## PSMD9, PDZ domain-containing protein in Gallus gallus

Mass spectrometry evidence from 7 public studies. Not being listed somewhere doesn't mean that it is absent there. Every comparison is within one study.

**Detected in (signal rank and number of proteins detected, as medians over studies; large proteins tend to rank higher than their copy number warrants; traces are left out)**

- midbrain; #600 of 5800 (1 study)
- bursa of Fabricius (Gallus gallus with Reticuloendotheliosis virus); #1300 of 5600 (1 study)
- DT40 cells; #1500 of 5100 (2 studies, 1200 to 1800)
- brain; #1700 of 6300 (1 study)
- liver; #2400 of 5300 (1 study)
- chondrogenic micromass culture; #2700 of 5900 (1 study)

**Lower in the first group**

- day 6 vs day 1 of chondrogenic culture, in chondrogenic micromass cultures from chicken embryonic limb bud chondroprogenitor cells: 1.5x (n=3)